== nuoI1 NADH-quinone oxidoreductase subunit I 1, Streptomyces coelicolor ==

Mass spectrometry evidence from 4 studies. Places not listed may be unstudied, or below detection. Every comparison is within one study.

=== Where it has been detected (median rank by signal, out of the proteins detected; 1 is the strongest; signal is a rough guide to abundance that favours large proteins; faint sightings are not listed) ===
- cultured cells [#1000 of 2000 (3 studies, 670 to 1100)]

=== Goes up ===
- mycelium of Streptomyces coelicolor M1152 from batch fermentations | 65 h vs 33 h after inoculation (after vs before phosphate depletion) | quantified only in M1152 65 h (n=3)

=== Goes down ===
- Streptomyces coelicolor colonies grown on SFM agar | strain 2H1A vs wild type | 1.7-fold (n=3)
- Streptomyces coelicolor colonies grown on SFM agar | strain 2H1I vs wild type | 2.2-fold (n=3)
- Streptomyces coelicolor colonies grown on SFM agar | strain 9H1A vs wild type | 2.6-fold (n=3)